groL (60 kDa chaperonin) in Escherichia coli

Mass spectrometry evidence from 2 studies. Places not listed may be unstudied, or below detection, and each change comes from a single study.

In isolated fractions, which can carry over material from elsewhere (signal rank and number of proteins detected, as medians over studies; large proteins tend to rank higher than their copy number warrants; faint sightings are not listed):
• cultured cells, cell surface | no. 7 of 700 (1 study)

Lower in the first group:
• engineered formatotrophic Escherichia coli K4 strains carrying the mevalonate pathway plasmid | evolved K4Me1 vs K4e parental strain, during mevalonate production | 1.8× (n=4)
• engineered formatotrophic Escherichia coli K4 strains | K4M* strain vs K4e parental strain | 2.2× (n=3)
• engineered formatotrophic Escherichia coli K4 strains | evolved K4Me1 vs K4e parental strain | 2.8× (n=3)
• engineered formatotrophic Escherichia coli K4 strains | evolved K4Me2 vs K4e parental strain | 3.2× (n=3)